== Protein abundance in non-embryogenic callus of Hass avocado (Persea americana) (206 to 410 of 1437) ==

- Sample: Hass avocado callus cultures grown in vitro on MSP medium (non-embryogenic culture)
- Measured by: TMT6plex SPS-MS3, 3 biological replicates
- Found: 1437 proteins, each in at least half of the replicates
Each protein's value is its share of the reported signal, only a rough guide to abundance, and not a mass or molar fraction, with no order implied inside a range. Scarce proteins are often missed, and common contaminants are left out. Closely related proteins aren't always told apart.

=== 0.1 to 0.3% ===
gene_or_accession,name
AnLuUN001843,6-phosphogluconate dehydrogenase family protein
AnLuUN008006,eukaryotic translation initiation factor 3A
AnLuUN009900,Prolyl oligopeptidase family protein
AnLuUN010958,UBP1-associated protein 2A
AnLuUN018098,"Plant mitochondrial ATPase, F0 complex, subunit 8 protein"
AnLuUN021126,PENTATRICOPEPTIDE REPEAT 596
AnLuUN027485,Eukaryotic aspartyl protease family protein
AnLuUN027775,Insulinase (Peptidase family M16) protein
AnLuUN030327,pyruvate dehydrogenase E1 alpha
AnLuUN030696,SKU5 similar 5
AnLuUN030769,Class I glutamine amidotransferase-like superfamily protein
AnLuUN032243,HSP70-interacting protein 1
AnLuUN035548,ornithine-delta-aminotransferase
AnLuUN056113,O-acetylserine (thiol) lyase (OAS-TL) isoform A1
AnLuUN063994,20S proteasome beta subunit D1
AnLuUN066606,20S proteasome beta subunit G1
AnLuUN070643,cytochrome c-2
AnLuUN083612,Ribosomal protein L11 family protein
drymUN000532,ketose-bisphosphate aldolase class-II family protein
drymUN000651,"Coatomer, alpha subunit"
drymUN007821,RNA polymerase I-associated factor PAF67
drymUN009150,acetyl Co-enzyme a carboxylase biotin carboxylase subunit
drymUN009487,PAM domain (PCI/PINT associated module) protein
drymUN010391,uridine 5'-monophosphate synthase / UMP synthase (PYRE-F) (UMPS)
drymUN014045,non-ATPase subunit 9
drymUN016673,Aldolase superfamily protein
drymUN017368,cinnamyl-alcohol dehydrogenase
drymUN020763,"oxidoreductase, zinc-binding dehydrogenase family protein"
drymUN026004,glycolipid transfer protein 1
drymUN041044,ribosomal protein L23AB
drymUN048775,Ribosomal protein L18e/L15 superfamily protein
DryUN00702,vacuolar proton ATPase A3
DryUN03588,trehalase 1
DryUN05325,"ATPase, V1 complex, subunit B protein"
DryUN06637,arginosuccinate synthase family
DryUN06859,ortholog of human splicing factor SC35
DryUN08901,nucleosome assembly protein 1
DryUN08929,Proteasome component (PCI) domain protein
DryUN10295,Transketolase family protein
DryUN11323,Metal-dependent protein hydrolase
DryUN13080,UDP-XYL synthase 6
DryUN14472,20S proteasome alpha subunit G1
DryUN16254,proliferating cell nuclear antigen 2
DryUN26192,pathogenesis-related family protein
FuEuUN000041,
FuEuUN004625,poly(A) binding protein 8
FuEuUN005227,ribophorin II (RPN2) family protein
FuEuUN005843,glycyl-tRNA synthetase / glycine--tRNA ligase
FuEuUN006236,aminopeptidase P1
FuEuUN006721,Ribophorin I
FuEuUN006773,vacuolar ATP synthase subunit A
FuEuUN009311,aspartic proteinase A1
FuEuUN029014,Ribosomal protein S7e family protein
FuEuUN031387,60S acidic ribosomal protein family
hassUN006406,plastidic pyruvate kinase beta subunit 1
hassUN008964,Phosphofructokinase family protein
hassUN012157,AAA-type ATPase family protein
hassUN012360,glyceraldehyde-3-phosphate dehydrogenase of plastid 2
hassUN028552,20S proteasome subunit PAA2
hassUN070105,acyl-CoA-binding protein 6
PA10001350_Hass,ADP/ATP carrier 3
PA10001415,"Late embryogenesis abundant protein, group 2"
PA10002530,reversibly glycosylated polypeptide 3
PA10003229,RNA-binding (RRM/RBD/RNP motifs) family protein
PA10005324,Sugar isomerase (SIS) family protein
PA10005431_Hass,Peroxidase superfamily protein
PA10007361_Hass,"2-oxoglutarate dehydrogenase, E1 component"
PA10008249,oligouridylate binding protein 1B
PA10011048_Hass,glycine-rich protein
PA10011243,"dehydroquinate dehydratase, putative / shikimate dehydrogenase, putative"
PA10015273,phosphoserine aminotransferase
PA10026273,chaperonin 10
SusUN011009,mitochondrial lipoamide dehydrogenase 1
SusUN015043,cobalt ion binding
SusUN020150,general regulatory factor 3
SusUN025309,ribosomal protein 5B
SusUN033135,Ribosomal protein S12/S23 family protein
TolUN005584,Peroxidase superfamily protein
TolUN006584,Pyruvate kinase family protein
TolUN040208,ribosomal protein S13A
UN000872_Accession01,Inorganic H pyrophosphatase family protein
UN032473_Accession02,RNA binding Plectin/S10 domain-containing protein
UN34201_Drymifolia,Ribosomal protein S11 family protein

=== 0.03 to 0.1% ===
id,description
AnLuUN004637,"tRNA synthetase class I (I, L, M and V) family protein"
AnLuUN004840,carbamoyl phosphate synthetase B
AnLuUN006452,Peptidase M1 family protein
AnLuUN009729,fumarase 1
AnLuUN017099,Granulin repeat cysteine protease family protein
AnLuUN018056,sulfite reductase
AnLuUN019252,importin alpha isoform 1
AnLuUN019312,"Protein of unknown function DUF2359, transmembrane"
AnLuUN019384,Eukaryotic translation initiation factor 3 subunit 7 (eIF-3)
AnLuUN023242,"Dihydrolipoamide acetyltransferase, long form protein"
AnLuUN023915,heat shock protein 60-3A
AnLuUN025132,40s ribosomal protein SA B
AnLuUN026683,Cytosol aminopeptidase family protein
AnLuUN028239,nitrite reductase 1
AnLuUN035481,6-phosphogluconate dehydrogenase family protein
AnLuUN041788,"GDP-D-mannose 3',5'-epimerase"
AnLuUN047988,peroxisomal 3-ketoacyl-CoA thiolase 3
AnLuUN048142,Pathogenesis-related thaumatin superfamily protein
AnLuUN048574,Transducin/WD40 repeat-like superfamily protein
AnLuUN049335,gamma carbonic anhydrase 1
AnLuUN050349,Reticulan like protein B3
AnLuUN055860,Peroxidase superfamily protein
AnLuUN057176,Cytochrome C1 family
AnLuUN063047,cinnamyl alcohol dehydrogenase 9
AnLuUN074152,copper ion binding
AnLuUN077136,peroxiredoxin IIF
AnLuUN078260,RNA-binding (RRM/RBD/RNP motifs) family protein
AnLuUN078547,ribosomal protein L12-C
AnLuUN079681,Ribosomal protein S8e family protein
AnLuUN089458,20S proteasome alpha subunit E2
drymUN003861,SHV3-like 1
drymUN005615,peptide-N-glycanase 1
drymUN007013,phosphoenolpyruvate carboxykinase 1
drymUN007230,aldehyde dehydrogenase 7B4
drymUN008318,selenium-binding protein 1
drymUN011878,RAB GTPase homolog E1B
drymUN013436,Dihydrolipoamide succinyltransferase
drymUN017206,potassium channel beta subunit 1
drymUN024470,Peroxidase superfamily protein
drymUN025327,clathrin adaptor complexes medium subunit family protein
drymUN026870,Protein of unknown function (DUF674)
drymUN031408,alpha/beta-Hydrolases superfamily protein
DryUN00144,tripeptidyl peptidase ii
DryUN00447,"Coatomer, beta subunit"
DryUN00707,ubiquitin-specific protease 14
DryUN01018,lipoxygenase 1
DryUN01072,delta1-pyrroline-5-carboxylate synthase 1
DryUN01599,RNA-binding KH domain-containing protein
DryUN02111,heat shock protein 81-2
DryUN02796,acyl-CoA oxidase 4
DryUN03120,alanine:glyoxylate aminotransferase 2
DryUN03311,phosphofructokinase 3
DryUN07275,S-adenosylmethionine synthetase 1
DryUN07462,serine carboxypeptidase-like 42
DryUN07673,pyruvate dehydrogenase complex E1 alpha subunit
DryUN08351,FASCICLIN-like arabinogalactan 1
DryUN08638,"26S proteasome, regulatory subunit Rpn7"
DryUN10306,tubulin beta chain 3
DryUN12638,glycine-rich RNA-binding protein 3
DryUN16032,20S proteasome alpha subunit F2
DryUN17784,KH domain-containing protein / zinc finger (CCCH type) family protein
DryUN18912,delta subunit of Mt ATP synthase
DryUN21342,Translation elongation factor EF1B/ribosomal protein S6 family protein
DryUN22235,adenine phosphoribosyl transferase 3
DryUN23575,rotamase CYP 3
DryUN24655,profilin 5
DryUN24696,P-loop containing nucleoside triphosphate hydrolases superfamily protein
DryUN24858,calmodulin 7
DryUN25483,Mitochondrial import inner membrane translocase subunit Tim17/Tim22/Tim23 family protein
FuEuUN001822,ubiquitin-specific protease 12
FuEuUN004404,BED zinc finger
FuEuUN013572,G-box regulating factor 6
FuEuUN017898,
FuEuUN023783,glycine-rich RNA-binding protein 2
hassUN002351,Alanyl-tRNA synthetase
hassUN006568,tRNA synthetase beta subunit family protein
hassUN006884,homologue of NAP57
hassUN008499,Dihydroxyacetone kinase
hassUN011289,ankyrin repeat-containing protein 2
hassUN015432,2-oxoacid dehydrogenases acyltransferase family protein
hassUN018814,SPFH/Band 7/PHB domain-containing membrane-associated protein family
hassUN021455,eukaryotic translation initiation factor 3G1
hassUN022345,xylose isomerase family protein
hassUN029102,Curculin-like (mannose-binding) lectin family protein
hassUN038249,germin-like protein 4
hassUN039370,Ribosomal protein L14
hassUN046939,sterol carrier protein 2
PA10002362,manganese superoxide dismutase 1
PA10004145,NADH-dependent glutamate synthase 1
PA10006060_Hass,Sucrase/ferredoxin-like family protein
PA10008792_Hass,RNA-binding (RRM/RBD/RNP motifs) family protein
PA10009548,unknown protein
PA10011468_Hass,SGNH hydrolase-type esterase superfamily protein
PA10028908,early nodulin-like protein 13
PA10031222,PYRIMIDINE B
SusUN003393,rhamnose biosynthesis 1
SusUN006912,citrate synthase 3
SusUN007392,"26S proteasome regulatory subunit, putative (RPN5)"
SusUN011824,regulatory particle triple-A ATPase 3
TolUN006327,P-loop containing nucleoside triphosphate hydrolases superfamily protein
TolUN007129,3-ketoacyl-acyl carrier protein synthase I
TolUN010034,Pyridoxal phosphate (PLP)-dependent transferases superfamily protein
TolUN014664,Aldolase-type TIM barrel family protein
TolUN015457,Oxidoreductase family protein
TolUN020135,N-terminal nucleophile aminohydrolases (Ntn hydrolases) superfamily protein
TolUN022914,gamma carbonic anhydrase-like 2
TolUN024275,20S proteasome alpha subunit C1
TolUN063154,Ribosomal protein L34e superfamily protein
UN000489_Accession01,Cleavage and polyadenylation specificity factor (CPSF) A subunit protein
UN002483_Accession01,ornithine carbamoyltransferase
UN017360_Accession02,regulatory particle triple-A 1A
UN024769_Accession02,membrane-associated progesterone binding protein 3
UN026870_Accession02,RAB GTPase homolog B1C
UN032436_Accession02,Methionine sulfoxide reductase (MSS4-like) family protein
UN039879_Accession02,Ribosomal protein S5 domain 2-like superfamily protein
UN04287_Drymifolia,NOP56-like pre RNA processing ribonucleoprotein
UN05006_Drymifolia,serine transhydroxymethyltransferase 1
UN05703_Drymifolia,tubulin beta 8
UN06182_Drymifolia,Lactate/malate dehydrogenase family protein
UN07408_Drymifolia,thioredoxin family protein
UN14435_Drymifolia,prohibitin 1
UN17568_Drymifolia,ubiquitin 6